**BAG family molecular chaperone regulator 2 (Bag2) in Rattus norvegicus**

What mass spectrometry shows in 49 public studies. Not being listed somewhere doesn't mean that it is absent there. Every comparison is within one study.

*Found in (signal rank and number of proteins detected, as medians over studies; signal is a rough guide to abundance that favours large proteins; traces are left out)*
* atrial cardiomyocytes: rank 800 of 4400 (1 study)
* bone marrow mesenchymal stromal cells: rank 1300 of 7300 (1 study)
* left atrium: rank 1400 of 5600 (1 study)
* Sertoli cells: rank 1300 of 4400 (1 study)
* right atrium: rank 1500 of 5700 (1 study)
* testis: rank 1300 of 4400 (2 studies, 1100 to 1500)
* skeletal muscle: rank 1100 of 3400 (1 study)
* cardiac fibroblasts: rank 1100 of 2800 (1 study)
* heart: rank 1600 of 4500 (6 studies, 1200 to 2100)
* cerebellum molecular layer: rank 1700 of 5100 (1 study)
* right ventricle: rank 1800 of 5300 (1 study)
* NR8383 cells: rank 1900 of 6000 (1 study)
* colon: rank 1100 of 1800 (1 study)
* primitive heart tube: rank 2200 of 7100 (1 study)
* astrocytes: rank 1700 of 3700 (1 study)
* cardiomyocytes: rank 1800 of 4200 (2 studies, 1800 to 1900)
* neurointermediate lobe of pituitary: rank 2400 of 7400 (2 studies, 2200 to 2700)
* cerebellar white matter: rank 2000 of 4900 (1 study)
* R28 cells: rank 1900 of 4200 (1 study)
* left ventricle: rank 2200 of 5400 (1 study)
* heart left ventricle: rank 1800 of 3300 (3 studies, 1200 to 1800)
* cerebral cortex: rank 2000 of 3900 (1 study)
* INS-1E cells: rank 3200 of 10000 (1 study)
* medial prefrontal cortex: rank 2200 of 4500 (1 study)
* PC12 cells: rank 2000 of 3700 (2 studies, 1900 to 2100)
* cultured neuronal cells: rank 2700 of 6300 (1 study)
* hippocampus: rank 2600 of 5600 (5 studies, 2200 to 3000)
* spermatocytes: rank 2300 of 4300 (1 study)
* RCS cells: rank 2300 of 3400 (1 study)
* kidney tubules: rank 3100 of 5900 (1 study)
* heart primordium: rank 3600 of 7200 (1 study)
* trigeminal ganglion: rank 2900 of 4800 (1 study)
* submandibular gland: rank 3000 of 4700 (1 study)
* frontal cortex: rank 3600 of 6700 (1 study)
* spinal cord: rank 3700 of 6700 (2 studies, 3400 to 4000)
* cortical neurons: rank 3100 of 4700 (1 study)
* kidney: rank 4100 of 7300 (3 studies, 2700 to 4200)

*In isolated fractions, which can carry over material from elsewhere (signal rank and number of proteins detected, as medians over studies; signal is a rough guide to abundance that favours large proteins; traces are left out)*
* brain, synaptic vesicles: rank 630 of 3200 (1 study)

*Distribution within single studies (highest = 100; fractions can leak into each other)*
* testis 100, skeletal muscle 88, kidney 28, lung 15

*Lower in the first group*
* Tbx18 transduction vs GFP transduction, in neonatal rat ventricular myocytes in culture: 1.4× (n=5)

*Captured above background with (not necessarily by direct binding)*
* Lys63-ubiquitin pull-down vs control pull-down, in pull-downs from primary rat cortical neuron cultures: 7.2× (n=3)
* PDE2A2-mCherry pull-down vs mCherry alone, in RFP-Trap pull-downs from neonatal rat ventricular myocytes: quantified only in PDE2A2 bait (n=3)
* PDE3A1-mCherry pull-down vs mCherry alone, in RFP-Trap pull-downs from neonatal rat ventricular myocytes: quantified only in PDE3A1 bait (n=3)
* PDE3A2-mCherry pull-down vs mCherry alone, in RFP-Trap pull-downs from neonatal rat ventricular myocytes: quantified only in PDE3A2 bait (n=3)
* PAK1 immunoprecipitation vs control IgG immunoprecipitation, in anti-PAK1 or control IgG immunoprecipitates from primary rat oligodendrocyte cultures: quantified only in PAK1 IP (n=5)

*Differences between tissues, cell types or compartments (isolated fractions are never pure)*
* cardiac fibroblasts vs cardiomyocytes, in Rattus norvegicus: 2.6× higher (n=3)
* left atrium vs left ventricle, in heart tissue of rats: 1.8× higher (n=3)
* lung vs kidney, in Rattus norvegicus: 1.9× lower (n=4)
* leg muscle vs kidney, in Rattus norvegicus: 3.4× higher (n=4)
* testis vs kidney, in Rattus norvegicus: 3.6× higher (n=4)